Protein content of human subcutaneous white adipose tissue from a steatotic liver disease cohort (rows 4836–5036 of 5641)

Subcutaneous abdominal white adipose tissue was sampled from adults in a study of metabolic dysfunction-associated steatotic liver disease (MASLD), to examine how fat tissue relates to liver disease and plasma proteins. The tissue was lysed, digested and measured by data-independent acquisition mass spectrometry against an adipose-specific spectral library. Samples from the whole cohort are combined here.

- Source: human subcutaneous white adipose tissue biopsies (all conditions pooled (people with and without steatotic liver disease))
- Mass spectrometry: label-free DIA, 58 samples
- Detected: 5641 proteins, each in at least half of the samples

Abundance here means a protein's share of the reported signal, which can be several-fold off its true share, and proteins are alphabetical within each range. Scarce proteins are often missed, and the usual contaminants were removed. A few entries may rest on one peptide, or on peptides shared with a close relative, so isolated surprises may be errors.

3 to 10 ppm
- AACS
- AASS
- AFAP1
- AKR1C1
- ARL15
- ARL6
- ARMC8
- ATRX
- BAIAP2
- CADM3
- CAMLG
- CARMIL1
- CASP4
- CBFB
- CEBPB
- CEP170B
- CHERP
- CHRDL1
- CLASP1
- CSTF2T
- DAPK2
- DHTKD1
- DMGDH
- DOCK6
- DR1
- EPPK1
- FAM120B
- FAT1
- FMNL3
- FNBP1L
- GAS7
- GGT7
- GLCCI1
- GNPNAT1
- GNPTG
- GOLGA1
- GOLGA7
- GPALPP1
- GPR107
- GUCY1B1
- GZMK
- HECTD1
- HLA-DQB1
- IFT25
- IFT74
- ISG20
- KPNA2
- LOXL4
- LPIN1
- LRATD2
- LSG1
- MAFF
- MAIP1
- MEAK7
- MLXIPL
- MPV17
- MRPL47
- MRPS9
- MTA1
- MYEF2
- NBN
- NCAM1
- NCOR1
- NUP160
- ODR4
- PCNT
- PDK3
- PIGT
- PPP2R5E
- PPP4C
- PRICKLE2
- PRRC2B
- PTRH1
- RAB20
- RANBP10
- RBM22
- RBM27
- RBM28
- REPS2
- RIGI
- RINT1
- SCAF11
- SEC24A
- SF3B4
- SGTB
- SH2D4A
- SH3BP1
- SH3BP5L
- SMAP
- SPTLC2
- SSNA1
- STEAP2
- STK26
- STX18
- TATDN3
- TIMM29
- TOR3A
- TSPAN9
- TTPAL
- UBAC2
- UBAP2
- UPF2
- USP12
- USP19
- WDR18
- ZC3H11A
- ZC3H18
- ZC3H4
- ZC3H7B
- ZC3HAV1L
- ZFP36L2
- ZNF22
- ZNF638

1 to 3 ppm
- ARAP3
- ARFGEF1
- ARHGAP21
- ARHGEF10L
- ARID1B
- BDH1
- C7orf25
- CALHM5
- CCDC88A
- CDKN1B
- CIAO3
- CRTC2
- CTPS1
- CYBC1
- DAB2IP
- DDX27
- DDX60
- DMXL1
- DOHH
- EBF1
- EPHA2
- EPM2AIP1
- EXOSC10
- F8A1
- FADD
- GNAO1
- GTF3C5
- H2AC20/H2AC18
- HIF1AN
- IFT43
- IGLC7
- IGSF1
- KXD1
- LAGE3
- LRSAM1
- LYAR
- MCM3
- MIB1
- MICU2
- MOCS3
- MRPS14
- NCKAP5L
- NFATC1
- NFATC2
- NFKB2
- NME4
- OSBPL2
- PANK2
- PARP10
- PARP14
- PARP9
- PDS5B
- PGAM2
- PIK3IP1
- PLEKHA1
- PLRG1
- PLXNA1
- POLR2H
- POM121C
- PON3
- PPCDC
- PRP4K
- PTBP2
- PTCD3
- RNF31
- RPL26L1
- SAP30BP
- SAYSD1
- SBF2
- SEMA3C
- SLC12A9
- SMARCB1
- SMCHD1
- SNRNP27
- STX3
- TAB3
- TAF8
- TAOK2
- THNSL1
- TRIAP1
- TRIP12
- TSR1
- TXN2
- UBR1
- VAV1
- VPS50
- ZC3H7A
- ZZEF1